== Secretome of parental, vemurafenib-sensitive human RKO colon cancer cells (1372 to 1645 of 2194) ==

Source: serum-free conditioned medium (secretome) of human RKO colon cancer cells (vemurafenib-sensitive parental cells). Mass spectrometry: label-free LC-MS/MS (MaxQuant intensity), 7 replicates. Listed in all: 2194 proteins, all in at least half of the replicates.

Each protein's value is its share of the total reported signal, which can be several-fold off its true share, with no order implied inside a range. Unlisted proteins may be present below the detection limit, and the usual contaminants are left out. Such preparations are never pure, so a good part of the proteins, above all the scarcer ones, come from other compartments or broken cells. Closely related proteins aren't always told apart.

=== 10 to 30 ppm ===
ABCF1 ATP-binding cassette sub-family F member 1 [Q8NE71] | annotated in: cytoplasm and nucleus
ABI1 Abl interactor 1 [Q8IZP0] | annotated in: cytoplasm and nucleus
ABR Active breakpoint cluster region-related protein [Q12979] | annotated in: cell projection and dendritic spine
ACBD3 Golgi resident protein GCP60 [Q9H3P7] | annotated in: Golgi and mitochondrion
ACIN1 Apoptotic chromatin condensation inducer in the nucleus [Q9UKV3] | annotated in: nucleus and nucleoplasm
ACSS2 Acetyl-coenzyme A synthetase, cytoplasmic [Q9NR19] | annotated in: cytoplasm and cytosol
ADAMTSL1 ADAMTS-like protein 1 [Q8N6G6] | annotated in: secreted and extracellular space
ADGRL1 Adhesion G protein-coupled receptor L1 [O94910] | annotated in: cell membrane and cell projection
ANTXR2 Anthrax toxin receptor 2 [P58335] | annotated in: cell membrane and endoplasmic reticulum
APOBEC3C DNA dC->dU-editing enzyme APOBEC-3C [Q9NRW3] | annotated in: nucleus and cytoplasm
ARHGAP29 Rho GTPase-activating protein 29 [Q52LW3]
ARHGEF7 Rho guanine nucleotide exchange factor 7 [Q14155] | annotated in: cell junction and focal adhesion
ARIH1 E3 ubiquitin-protein ligase ARIH1 [Q9Y4X5] | annotated in: cytoplasm and nucleus
ARSB Arylsulfatase B [P15848] | annotated in: lysosome and cell surface
ASMTL Probable bifunctional dTTP/UTP pyrophosphatase/methyltransferase protein [O95671]
B3GAT3 Galactosylgalactosylxylosylprotein 3-beta-glucuronosyltransferase 3 [O94766] | annotated in: Golgi
B4GALT3 Beta-1,4-galactosyltransferase 3 [O60512] | annotated in: Golgi
BST2 Bone marrow stromal antigen 2 [Q10589] | annotated in: Golgi and cell membrane
C1QTNF1 Complement C1q tumor necrosis factor-related protein 1 [Q9BXJ1] | annotated in: secreted
C1QTNF3 Complement C1q tumor necrosis factor-related protein 3 [Q9BXJ4] | annotated in: secreted
C3 Complement C3 [P01024] | annotated in: secreted and cell surface
CA12 Carbonic anhydrase 12 [O43570] | annotated in: membrane and cell membrane
CACHD1 VWFA and cache domain-containing protein 1 [Q5VU97] | annotated in: membrane
CARMIL1 F-actin-uncapping protein LRRC16A [Q5VZK9] | annotated in: cytoplasm and cytoskeleton
CASP3 Caspase-3 [P42574] | annotated in: cytoplasm
CASP4 Caspase-4 [P49662] | annotated in: cytoplasm and cytosol
CBL E3 ubiquitin-protein ligase CBL [P22681] | annotated in: cytoplasm and cell membrane
CCDC180 Coiled-coil domain-containing protein 180 [Q9P1Z9]
CCDC25 Coiled-coil domain-containing protein 25 [Q86WR0] | annotated in: cell membrane and endomembrane system
CD99 CD99 antigen [P14209] | annotated in: membrane
CELSR2 Cadherin EGF LAG seven-pass G-type receptor 2 [Q9HCU4] | annotated in: cell membrane
CHMP4A Charged multivesicular body protein 4a [Q9BY43] | annotated in: cytoplasmic vesicle membrane and late endosome membrane
CHST15 Carbohydrate sulfotransferase 15 [Q7LFX5] | annotated in: Golgi
CLIP1 CAP-Gly domain-containing linker protein 1 [P30622] | annotated in: cytoplasm and cytoskeleton
CLNS1A Methylosome subunit pICln [P54105] | annotated in: cytoplasm and cytosol
CLTA Clathrin light chain A [P09496] | annotated in: cytoplasmic vesicle membrane and membrane
CMAS N-acylneuraminate cytidylyltransferase [Q8NFW8] | annotated in: nucleus
CNP 2',3'-cyclic-nucleotide 3'-phosphodiesterase [P09543] | annotated in: membrane and melanosome
COL1A1 Collagen alpha-1(I) chain [P02452] | annotated in: secreted and extracellular space
COL3A1 Collagen alpha-1(III) chain [P02461] | annotated in: secreted and extracellular space
CPQ Carboxypeptidase Q [Q9Y646] | annotated in: endoplasmic reticulum and Golgi
CPZ Carboxypeptidase Z [Q66K79] | annotated in: secreted and extracellular space
CRELD2 Protein disulfide isomerase CRELD2 [Q6UXH1] | annotated in: endoplasmic reticulum
CSK Tyrosine-protein kinase CSK [P41240] | annotated in: cytoplasm and cell membrane
CSNK2A3/CSNK2A1 Casein kinase II subunit alpha 3 [Q8NEV1]
CSNK2B Casein kinase II subunit beta [P67870] | annotated in: nucleus
CSTF3 Cleavage stimulation factor subunit 3 [Q12996] | annotated in: nucleus
CUL3 Cullin-3 [Q13618] | annotated in: nucleus and Golgi
CUL4B Cullin-4B [Q13620] | annotated in: cytoplasm and nucleus
CYTH4/TMF1 Cytohesin-4 [Q9UIA0] | annotated in: cell membrane
DCTN2 Dynactin subunit 2 [Q13561] | annotated in: cytoplasm and cytoskeleton
DDB2 DNA damage-binding protein 2 [Q92466] | annotated in: nucleus and chromosome
DDX5 Probable ATP-dependent RNA helicase DDX5 [P17844] | annotated in: nucleus and nucleolus
DERA Deoxyribose-phosphate aldolase [Q9Y315] | annotated in: cytoplasm and cytoplasmic granule
DLG1 Disks large homolog 1 [Q12959] | annotated in: cell membrane and basolateral cell membrane
DNAH11 Dynein axonemal heavy chain 11 [Q96DT5] | annotated in: cytoplasm and cytoskeleton
DNAJA2 DnaJ homolog subfamily A member 2 [O60884] | annotated in: membrane
DNAJB1 DnaJ homolog subfamily B member 1 [P25685] | annotated in: cytoplasm and nucleus
DYNC1LI1 Cytoplasmic dynein 1 light intermediate chain 1 [Q9Y6G9] | annotated in: cytoplasm and chromosome
DYNLL1 Dynein light chain 1, cytoplasmic [P63167] | annotated in: cytoplasm and cytoskeleton
EFL1 Elongation factor-like GTPase 1 [Q7Z2Z2]
EFNB2 Ephrin-B2 [P52799] | annotated in: cell membrane and cell junction
EIF2B1 Translation initiation factor eIF2B subunit alpha [Q14232] | annotated in: cytoplasm and cytosol
EIF2B2 Translation initiation factor eIF2B subunit beta [P49770] | annotated in: cytoplasm and cytosol
EIF3J Eukaryotic translation initiation factor 3 subunit J [O75822] | annotated in: cytoplasm
EIF4H Eukaryotic translation initiation factor 4H [Q15056] | annotated in: cytoplasm and perinuclear region
ELAVL1 ELAV-like protein 1 [Q15717] | annotated in: cytoplasm and nucleus
EML2 Echinoderm microtubule-associated protein-like 2 [O95834] | annotated in: cytoplasm and cytoskeleton
ENSA Alpha-endosulfine [O43768] | annotated in: cytoplasm
ENTPD6 Ectonucleoside triphosphate diphosphohydrolase 6 [O75354] | annotated in: Golgi and secreted
ERAP1 Endoplasmic reticulum aminopeptidase 1 [Q9NZ08] | annotated in: endoplasmic reticulum
ESYT1 Extended synaptotagmin-1 [Q9BSJ8] | annotated in: endoplasmic reticulum and cell membrane
ETNK1 Ethanolamine kinase 1 [Q9HBU6] | annotated in: cytoplasm
EXOSC8 Exosome complex component RRP43 [Q96B26] | annotated in: cytoplasm and nucleus
FAF1 FAS-associated factor 1 [Q9UNN5] | annotated in: nucleus
FBLN5 Fibulin-5 [Q9UBX5] | annotated in: secreted and extracellular space
FBXO22 F-box only protein 22 [Q8NEZ5] | annotated in: cytoplasm and nucleus
FDX1 Adrenodoxin, mitochondrial [P10109] | annotated in: mitochondrion
FGFRL1 Fibroblast growth factor receptor-like 1 [Q8N441] | annotated in: membrane
FJX1 Four-jointed box protein 1 [Q86VR8] | annotated in: secreted
FKBP2 Peptidyl-prolyl cis-trans isomerase FKBP2 [P26885] | annotated in: endoplasmic reticulum
FN3K Fructosamine-3-kinase [Q9H479]
FNTA Protein farnesyltransferase/geranylgeranyltransferase type-1 subunit alpha [P49354]
FUBP1 Far upstream element-binding protein 1 [Q96AE4] | annotated in: nucleus
FXN Frataxin, mitochondrial [Q16595] | annotated in: mitochondrion and cytoplasm
FZD6 Frizzled-6 [O60353] | annotated in: membrane and cell membrane
GALNT10 Polypeptide N-acetylgalactosaminyltransferase 10 [Q86SR1] | annotated in: Golgi
GALNT12 Polypeptide N-acetylgalactosaminyltransferase 12 [Q8IXK2] | annotated in: Golgi
GATD3 Glutamine amidotransferase-like class 1 domain-containing protein 3, mitochondrial [P0DPI2] | annotated in: mitochondrion
GMDS GDP-mannose 4,6 dehydratase [O60547]
GNAQ Guanine nucleotide-binding protein G(q) subunit alpha [P50148] | annotated in: cell membrane and Golgi
GOLGA1 Golgin subfamily A member 1 [Q92805] | annotated in: Golgi and cytoplasmic vesicle
GOLIM4 Golgi integral membrane protein 4 [O00461] | annotated in: Golgi and endosome membrane
GOLM2 Protein GOLM2 [Q6P4E1] | annotated in: membrane
GPHN Gephyrin [Q9NQX3] | annotated in: postsynaptic cell membrane and cell membrane
GSDMA Gasdermin-A [Q96QA5] | annotated in: cytoplasm and perinuclear region
GUK1 Guanylate kinase [Q16774] | annotated in: photoreceptor inner segment and cytoplasm
HADH Hydroxyacyl-coenzyme A dehydrogenase, mitochondrial [Q16836] | annotated in: mitochondrion
HECTD1 E3 ubiquitin-protein ligase HECTD1 [Q9ULT8]
HIBADH 3-hydroxyisobutyrate dehydrogenase, mitochondrial [P31937] | annotated in: mitochondrion
HMGN4 High mobility group nucleosome-binding domain-containing protein 4 [O00479] | annotated in: nucleus
HMOX2 Heme oxygenase 2 [P30519] | annotated in: microsome membrane and endoplasmic reticulum
HS6ST1 Heparan-sulfate 6-O-sulfotransferase 1 [O60243] | annotated in: membrane
HYPK Huntingtin-interacting protein K [Q9NX55] | annotated in: nucleus and cytoplasm
IAH1 Isoamyl acetate-hydrolyzing esterase 1 homolog [Q2TAA2]
ICAM2 Intercellular adhesion molecule 2 [P13598] | annotated in: membrane and cell projection
IDS Iduronate 2-sulfatase [P22304] | annotated in: lysosome
IFT25 Intraflagellar transport protein 25 homolog [Q9Y547] | annotated in: cell projection and cilium
IL1RAP Interleukin-1 receptor accessory protein [Q9NPH3] | annotated in: cell membrane and secreted
INPP1 Inositol polyphosphate 1-phosphatase [P49441]
KIAA0825 Uncharacterized protein KIAA0825 [Q8IV33]
KIF2A Kinesin-like protein KIF2A [O00139] | annotated in: cytoplasm and cytoskeleton
KIFBP KIF-binding protein [Q96EK5] | annotated in: cytoplasm and cytoskeleton
LAMB2 Laminin subunit beta-2 [P55268] | annotated in: secreted and extracellular space
LANCL1 Glutathione S-transferase LANCL1 [O43813] | annotated in: cytoplasm and cell membrane
LARP1 La-related protein 1 [Q6PKG0] | annotated in: cytoplasm and cytoplasmic granule
LRBA Lipopolysaccharide-responsive and beige-like anchor protein [P50851] | annotated in: cell membrane and endoplasmic reticulum
LRP4 Low-density lipoprotein receptor-related protein 4 [O75096] | annotated in: cell membrane
LRRC7 Leucine-rich repeat-containing protein 7 [Q96NW7] | annotated in: cytoplasm and postsynaptic density
LSM7 U6 snRNA-associated Sm-like protein LSm7 [Q9UK45] | annotated in: nucleus
LTBP4 Latent-transforming growth factor beta-binding protein 4 [Q8N2S1] | annotated in: secreted and extracellular space
LYAR Cell growth-regulating nucleolar protein [Q9NX58] | annotated in: nucleus and nucleolus
LYN Tyrosine-protein kinase Lyn [P07948] | annotated in: cell membrane and nucleus
MAD2L1 Mitotic spindle assembly checkpoint protein MAD2A [Q13257] | annotated in: nucleus and chromosome
MAN1A2 Mannosyl-oligosaccharide 1,2-alpha-mannosidase IB [O60476] | annotated in: Golgi
MCM5 DNA replication licensing factor MCM5 [P33992] | annotated in: nucleus and chromosome
MIA3 Transport and Golgi organization protein 1 homolog [Q5JRA6] | annotated in: endoplasmic reticulum
MOB1A/MOB1B MOB kinase activator 1A [Q9H8S9]
MOB4 MOB-like protein phocein [Q9Y3A3] | annotated in: cytoplasm and perinuclear region
MOV10 Helicase MOV-10 [Q9HCE1] | annotated in: cytoplasm and p-body
MTM1/MTMR2 Myotubularin [Q13496] | annotated in: cytoplasm and cell membrane
MTPN Myotrophin [P58546] | annotated in: cytoplasm and nucleus
MVB12A Multivesicular body subunit 12A [Q96EY5] | annotated in: cytoplasm and nucleus
MXRA7 Matrix-remodeling-associated protein 7 [P84157] | annotated in: membrane
MYLK Myosin light chain kinase, smooth muscle [Q15746] | annotated in: cytoplasm and cell projection
MYOF Myoferlin [Q9NZM1] | annotated in: cell membrane and nucleus
NAA50 N-alpha-acetyltransferase 50 [Q9GZZ1] | annotated in: cytoplasm and nucleus
NADSYN1 Glutamine-dependent NAD(+) synthetase [Q6IA69]
NAPA Alpha-soluble NSF attachment protein [P54920] | annotated in: cell membrane
NDRG1 Protein NDRG1 [Q92597] | annotated in: cytoplasm and cytosol
NLGN2 Neuroligin-2 [Q8NFZ4] | annotated in: cell membrane and postsynaptic cell membrane
NOP58 Nucleolar protein 58 [Q9Y2X3] | annotated in: nucleus and nucleolus
NR2C2AP Nuclear receptor 2C2-associated protein [Q86WQ0] | annotated in: nucleus
NT5C 5'(3')-deoxyribonucleotidase, cytosolic type [Q8TCD5] | annotated in: cytoplasm
NTMT1 N-terminal Xaa-Pro-Lys N-methyltransferase 1 [Q9BV86] | annotated in: nucleus
NUDT1 Oxidized purine nucleoside triphosphate hydrolase [P36639] | annotated in: cytoplasm and cytosol
NUP188 Nucleoporin NUP188 [Q5SRE5] | annotated in: nucleus and nuclear pore complex
NXPE3 NXPE family member 3 [Q969Y0] | annotated in: secreted
OGDH/OGDHL 2-oxoglutarate dehydrogenase complex component E1 [Q02218] | annotated in: mitochondrion and nucleus
OGFOD1 Prolyl 3-hydroxylase OGFOD1 [Q8N543] | annotated in: cytoplasm and nucleus
OSTF1 Osteoclast-stimulating factor 1 [Q92882] | annotated in: cytoplasm
PABPC4 Polyadenylate-binding protein 4 [Q13310] | annotated in: cytoplasm
PAFAH1B2 Platelet-activating factor acetylhydrolase IB subunit alpha2 [P68402] | annotated in: cytoplasm
PAXX Protein PAXX [Q9BUH6] | annotated in: nucleus and chromosome
PBK Lymphokine-activated killer T-cell-originated protein kinase [Q96KB5]
PCBD1 Pterin-4-alpha-carbinolamine dehydratase [P61457] | annotated in: cytoplasm and nucleus
PCNP PEST proteolytic signal-containing nuclear protein [Q8WW12] | annotated in: nucleus
PDCD10 Programmed cell death protein 10 [Q9BUL8] | annotated in: cytoplasm and Golgi
PEA15 Astrocytic phosphoprotein PEA-15 [Q15121] | annotated in: cytoplasm
PFDN4 Prefoldin subunit 4 [Q9NQP4] | annotated in: nucleus and cytoplasm
PHF5A PHD finger-like domain-containing protein 5A [Q7RTV0] | annotated in: nucleus
PICALM Phosphatidylinositol-binding clathrin assembly protein [Q13492] | annotated in: cell membrane and membrane
PIN1 Peptidyl-prolyl cis-trans isomerase NIMA-interacting 1 [Q13526] | annotated in: nucleus and cytoplasm
PKP1 Plakophilin-1 [Q13835] | annotated in: cell junction and desmosome
PLAA Phospholipase A-2-activating protein [Q9Y263] | annotated in: nucleus and cytoplasm
PLCG1 1-phosphatidylinositol 4,5-bisphosphate phosphodiesterase gamma-1 [P19174] | annotated in: cell projection and lamellipodium
PLPBP Pyridoxal phosphate homeostasis protein [O94903]
PLXNA1 Plexin-A1 [Q9UIW2] | annotated in: cell membrane
PNPO Pyridoxine-5'-phosphate oxidase [Q9NVS9]
POFUT1 GDP-fucose protein O-fucosyltransferase 1 [Q9H488] | annotated in: endoplasmic reticulum
POFUT2 GDP-fucose protein O-fucosyltransferase 2 [Q9Y2G5] | annotated in: endoplasmic reticulum and Golgi
POLR1C DNA-directed RNA polymerases I and III subunit RPAC1 [O15160] | annotated in: nucleus and nucleolus
POSTN Periostin [Q15063] | annotated in: Golgi and secreted
PPCS Phosphopantothenate--cysteine ligase [Q9HAB8]
PPIF Peptidyl-prolyl cis-trans isomerase F, mitochondrial [P30405] | annotated in: mitochondrion
PPIH Peptidyl-prolyl cis-trans isomerase H [O43447] | annotated in: nucleus and cytoplasm
PPP1CC Serine/threonine-protein phosphatase PP1-gamma catalytic subunit [P36873] | annotated in: cytoplasm and nucleus
PPP2CB Serine/threonine-protein phosphatase 2A catalytic subunit beta isoform [P62714] | annotated in: cytoplasm and nucleus
PPP4C Serine/threonine-protein phosphatase 4 catalytic subunit [P60510] | annotated in: cytoplasm and nucleus
PPP4R3A Serine/threonine-protein phosphatase 4 regulatory subunit 3A [Q6IN85] | annotated in: cytoplasm and cytoskeleton
PPP5C Serine/threonine-protein phosphatase 5 [P53041] | annotated in: nucleus and cytoplasm
PPWD1 Peptidylprolyl isomerase domain and WD repeat-containing protein 1 [Q96BP3] | annotated in: nucleus
PRKACA/PRKACB cAMP-dependent protein kinase catalytic subunit alpha [P17612] | annotated in: cytoplasm and cell membrane
PRPS2 Ribose-phosphate pyrophosphokinase 2 [P11908]
PSMD10 26S proteasome non-ATPase regulatory subunit 10 [O75832] | annotated in: cytoplasm and nucleus
PTER N-acetyltaurine hydrolase [Q96BW5] | annotated in: cytoplasm and cytosol
PUS7 Pseudouridylate synthase 7 homolog [Q96PZ0] | annotated in: nucleus
PXYLP1 2-phosphoxylose phosphatase 1 [Q8TE99] | annotated in: Golgi
PYCR3 Pyrroline-5-carboxylate reductase 3 [Q53H96] | annotated in: cytoplasm
RAB35 Ras-related protein Rab-35 [Q15286] | annotated in: cell membrane and membrane
RABEPK Rab9 effector protein with kelch motifs [Q7Z6M1] | annotated in: cytoplasm and endosome membrane
RAD50 DNA repair protein RAD50 [Q92878] | annotated in: nucleus and chromosome
RAE1 mRNA export factor RAE1 [P78406] | annotated in: cytoplasm and nucleus
RANBP2 E3 SUMO-protein ligase RanBP2 [P49792] | annotated in: nucleus and nuclear pore complex
RBL1 Retinoblastoma-like protein 1 [P28749] | annotated in: nucleus
RBX1 E3 ubiquitin-protein ligase RBX1 [P62877] | annotated in: cytoplasm and nucleus
RGS10 Regulator of G-protein signaling 10 [O43665] | annotated in: cytoplasm and cytosol
RHOF Rho-related GTP-binding protein RhoF [Q9HBH0] | annotated in: cell membrane and cytoplasm
RMDN3 Regulator of microtubule dynamics protein 3 [Q96TC7] | annotated in: mitochondrion and cytoplasm
RPA2 Replication protein A 32 kDa subunit [P15927] | annotated in: nucleus and pml body
RPL22 Large ribosomal subunit protein eL22 [P35268] | annotated in: cytoplasm
RPL23 Large ribosomal subunit protein uL14 [P62829] | annotated in: cytoplasm
RPL5 Large ribosomal subunit protein uL18 [P46777] | annotated in: cytoplasm and nucleus
RPS13 Small ribosomal subunit protein uS15 [P62277] | annotated in: cytoplasm and nucleus
RPS14 Small ribosomal subunit protein uS11 [P62263] | annotated in: cytoplasm and nucleus
RPS23 Small ribosomal subunit protein uS12 [P62266] | annotated in: cytoplasm and cytosol
RPS8 Small ribosomal subunit protein eS8 [P62241] | annotated in: cytoplasm and membrane
RSL1D1 Ribosomal L1 domain-containing protein 1 [O76021] | annotated in: nucleus and nucleolus
SAAL1 Protein SAAL1 [Q96ER3] | annotated in: nucleus
SARNP SAP domain-containing ribonucleoprotein [P82979] | annotated in: nucleus
SART3 Spliceosome associated factor 3, U4/U6 recycling protein [Q15020] | annotated in: nucleus and nucleoplasm
SDSL Serine dehydratase-like [Q96GA7]
SEMA6B Semaphorin-6B [Q9H3T3] | annotated in: cell membrane
SEPTIN9 Septin-9 [Q9UHD8] | annotated in: cytoplasm and cytoskeleton
SF3A2 Splicing factor 3A subunit 2 [Q15428] | annotated in: nucleus
SLC16A1 Monocarboxylate transporter 1 [P53985] | annotated in: cell membrane and basolateral cell membrane
SLC29A1 Equilibrative nucleoside transporter 1 [Q99808] | annotated in: basolateral cell membrane and apical cell membrane
SLC38A5 Sodium-coupled neutral amino acid transporter 5 [Q8WUX1] | annotated in: cell membrane
SLC44A1 Choline transporter-like protein 1 [Q8WWI5] | annotated in: cell membrane and mitochondrion
SLK STE20-like serine/threonine-protein kinase [Q9H2G2] | annotated in: cytoplasm
SMC1A Structural maintenance of chromosomes protein 1A [Q14683] | annotated in: nucleus and chromosome
SMYD5 Protein-lysine N-trimethyltransferase SMYD5 [Q6GMV2] | annotated in: cytoplasm
SNRNP40 U5 small nuclear ribonucleoprotein 40 kDa protein [Q96DI7] | annotated in: nucleus
SNRPA U1 small nuclear ribonucleoprotein A [P09012] | annotated in: nucleus
SNRPG/SNRPGP15 Small nuclear ribonucleoprotein G [P62308] | annotated in: cytoplasm and cytosol
SNX12 Sorting nexin-12 [Q9UMY4] | annotated in: membrane
SNX2 Sorting nexin-2 [O60749] | annotated in: early endosome membrane and cell projection
SNX6 Sorting nexin-6 [Q9UNH7] | annotated in: early endosome and early endosome membrane
SPR Sepiapterin reductase [P35270] | annotated in: cytoplasm
SRRM2 Serine/arginine repetitive matrix protein 2 [Q9UQ35] | annotated in: nucleus
SRRT Serrate RNA effector molecule homolog [Q9BXP5] | annotated in: nucleus and nucleoplasm
ST3GAL1 CMP-N-acetylneuraminate-beta-galactosamide-alpha-2,3-sialyltransferase 1 [Q11201] | annotated in: Golgi and secreted
STAM Signal transducing adapter molecule 1 [Q92783] | annotated in: cytoplasm and early endosome membrane
STAT1 Signal transducer and activator of transcription 1-alpha/beta [P42224] | annotated in: cytoplasm and nucleus
STAT3 Signal transducer and activator of transcription 3 [P40763] | annotated in: cytoplasm and nucleus
STK24 Serine/threonine-protein kinase 24 [Q9Y6E0] | annotated in: cytoplasm and nucleus
STX12 Syntaxin-12 [Q86Y82] | annotated in: endosome membrane and Golgi
STX3 Syntaxin-3 [Q13277] | annotated in: apical cell membrane and nucleus
STX7 Syntaxin-7 [O15400] | annotated in: early endosome membrane
SUGT1 Protein SGT1 homolog [Q9Y2Z0] | annotated in: cytoplasm and nucleus
TAF15 TATA-binding protein-associated factor 2N [Q92804] | annotated in: nucleus and cytoplasm
TBC1D13 TBC1 domain family member 13 [Q9NVG8] | annotated in: membrane and cytoplasm
THYN1 Thymocyte nuclear protein 1 [Q9P016] | annotated in: nucleus
TIAL1 Nucleolysin TIAR [Q01085] | annotated in: nucleus and cytoplasm
TJP1 Tight junction protein 1 [Q07157] | annotated in: cell membrane and cell junction
TLR5 Toll-like receptor 5 [O60602] | annotated in: cell membrane
TOR1AIP2 Torsin-1A-interacting protein 2 [Q8NFQ8] | annotated in: endoplasmic reticulum and nucleus
TPD52L2 Tumor protein D54 [O43399]
TRAP1 Heat shock protein 75 kDa, mitochondrial [Q12931] | annotated in: mitochondrion
TRAPPC3 Trafficking protein particle complex subunit 3 [O43617] | annotated in: Golgi and endoplasmic reticulum
TRNT1 CCA tRNA nucleotidyltransferase 1, mitochondrial [Q96Q11] | annotated in: mitochondrion and cytoplasm
TXN2 Thioredoxin, mitochondrial [Q99757] | annotated in: mitochondrion
TXNRD2 Thioredoxin reductase 2, mitochondrial [Q9NNW7] | annotated in: mitochondrion
UBE2D2/UBE2D3 Ubiquitin-conjugating enzyme E2 D2 [P62837]
UBE2E1 Ubiquitin-conjugating enzyme E2 E1 [P51965] | annotated in: nucleus
UBE2V2 Ubiquitin-conjugating enzyme E2 variant 2 [Q15819]
UBE3A Ubiquitin-protein ligase E3A [Q05086] | annotated in: cytoplasm and nucleus
UCHL5 Ubiquitin carboxyl-terminal hydrolase isozyme L5 [Q9Y5K5] | annotated in: cytoplasm and nucleus
UNC45A Protein unc-45 homolog A [Q9H3U1] | annotated in: cytoplasm and perinuclear region
USP15 Ubiquitin carboxyl-terminal hydrolase 15 [Q9Y4E8] | annotated in: cytoplasm and nucleus
USP9X Ubiquitin carboxyl-terminal hydrolase 9X [Q93008] | annotated in: cytoplasm and cytosol
UTP25 U3 small nucleolar RNA-associated protein 25 homolog [Q68CQ4] | annotated in: nucleus and nucleolus
UXS1 UDP-glucuronic acid decarboxylase 1 [Q8NBZ7] | annotated in: Golgi
VAC14 Protein VAC14 homolog [Q08AM6] | annotated in: endosome membrane and microsome membrane
VAPB Vesicle-associated membrane protein-associated protein B/C [O95292] | annotated in: endoplasmic reticulum
VASN Vasorin [Q6EMK4] | annotated in: membrane and secreted
VAV2 Guanine nucleotide exchange factor VAV2 [P52735]
VPS26B Vacuolar protein sorting-associated protein 26B [Q4G0F5] | annotated in: cytoplasm and membrane
WDHD1 WD repeat and HMG-box DNA-binding protein 1 [O75717] | annotated in: nucleus and nucleoplasm
XPO5 Exportin-5 [Q9HAV4] | annotated in: nucleus and cytoplasm
XYLB Xylulose kinase [O75191]
YBX3 Y-box-binding protein 3 [P16989] | annotated in: cytoplasm and nucleus
YKT6 Synaptobrevin homolog YKT6 [O15498] | annotated in: cytoplasm and cytosol
ZYX Zyxin [Q15942] | annotated in: cytoplasm and cytoskeleton